== Src (Proto-oncogene tyrosine-protein kinase Src) in Rattus norvegicus ==

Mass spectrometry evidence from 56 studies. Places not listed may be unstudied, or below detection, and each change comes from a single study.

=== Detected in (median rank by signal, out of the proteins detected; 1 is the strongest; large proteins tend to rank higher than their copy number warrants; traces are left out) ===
  frontal cortex [no. 980 of 6700 (1 study)]
  hippocampus [no. 1100 of 4400 (9 studies, middle half 1000 to 1500)]
  nucleus accumbens [no. 1400 of 5900 (2 studies, 760 to 2000)]
  medial amygdala [no. 1200 of 4500 (1 study)]
  lung [no. 1300 of 5100 (3 studies, 800 to 1400)]
  INS-1 832/13 cells [no. 1100 of 3200 (1 study)]
  cerebellum molecular layer [no. 1400 of 5100 (1 study)]
  Sertoli cells [no. 1400 of 4400 (1 study)]
  oligodendrocyte precursor cells [no. 1200 of 3400 (1 study)]
  prostate [no. 1300 of 3900 (1 study)]
  blood [no. 780 of 1400 (1 study)]
  submandibular gland [no. 1400 of 4700 (1 study)]
  medial prefrontal cortex [no. 1500 of 4500 (1 study)]
  bone marrow mesenchymal stromal cells [no. 2000 of 7300 (1 study)]
  brain [no. 1300 of 3300 (6 studies, 1000 to 2100)]
  INS-1E cells [no. 2500 of 10000 (1 study)]
  kidney [no. 1800 of 5100 (5 studies, 1600 to 2000)]
  neocortex [no. 1500 of 3300 (1 study)]
  urine [no. 1200 of 1900 (1 study)]
  spinal cord [no. 2100 of 5500 (4 studies, 1600 to 3200)]
  skeletal muscle [no. 1700 of 3400 (1 study)]
  testis [no. 1600 of 2900 (3 studies, 1200 to 1700)]
  cultured neuronal cells [no. 2400 of 6300 (1 study)]
  cerebellar white matter [no. 2100 of 4900 (1 study)]
  spermatocytes [no. 2000 of 4300 (1 study)]
  kidney tubules [no. 2300 of 5900 (1 study)]
  cortical neurons [no. 1800 of 3300 (2 studies, 1100 to 2500)]
  PC12 cells [no. 2100 of 3900 (1 study)]
  INS-1 cells [no. 2400 of 5000 (1 study)]
  spleen [no. 1800 of 2600 (1 study)]
  trigeminal ganglion [no. 2400 of 4800 (1 study)]
  spermatids [no. 2300 of 4200 (1 study)]
  heart [no. 2400 of 4600 (5 studies, 350 to 4600)]
  neurointermediate lobe of pituitary [no. 3100 of 7400 (2 studies, 2100 to 4100)]
  heart primordium [no. 3100 of 7200 (1 study)]
  lateral septum [no. 2400 of 3800 (1 study)]
  primitive heart tube [no. 3300 of 7100 (1 study)]
  left atrium [no. 3200 of 5600 (1 study)]
  glomerulus [no. 3500 of 6200 (1 study)]
  atrial cardiomyocytes [no. 3000 of 4400 (1 study)]
  right ventricle [no. 3300 of 5300 (1 study)]
  right atrium [no. 3500 of 5700 (1 study)]
  left ventricle [no. 3600 of 5400 (1 study)]
  cardiomyocytes [no. 3800 of 5500 (1 study)]

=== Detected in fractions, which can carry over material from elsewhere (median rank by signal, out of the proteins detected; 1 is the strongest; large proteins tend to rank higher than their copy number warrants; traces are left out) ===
  brain, synaptic vesicles [no. 360 of 2300 (2 studies, 360 to 370)]
  frontal cortex, synaptosomes [no. 680 of 6700 (1 study)]
  cultured neurons, membranes [no. 620 of 2300 (1 study)]
  INS-1E cells, membranes [no. 1800 of 9300 (1 study)]
  INS-1E cells, nucleus [no. 2000 of 9300 (1 study)]

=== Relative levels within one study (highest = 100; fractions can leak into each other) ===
  lung 100, testis 62, kidney 48, skeletal muscle 32
  fractions of INS-1E cells: nucleus 100, membranes 94, whole 60, cytoplasm 12

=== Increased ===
  Tbx18 transduction vs GFP transduction, in neonatal rat ventricular myocytes in culture: 1.6-fold (n=5)

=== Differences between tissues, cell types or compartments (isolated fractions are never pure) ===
  synaptic vesicle fraction vs synaptosome fraction, in Rattus norvegicus brain: 1.8-fold higher (n=3)
  cytoplasm vs total lysate, in Rattus norvegicus INS-1E cells: 6.3-fold lower (n=3)
  kidney vs lung, in Rattus norvegicus: 2.2-fold lower (n=8, technical repeats)
  tubules vs glomeruli, after ex vivo perifusion, in Rattus norvegicus: 2.9-fold higher (n=3)
  liver vs brain, in Rattus norvegicus: 8.5-fold lower (n=8, technical repeats)
  lung vs kidney, in Rattus norvegicus: 1.9-fold higher (n=4)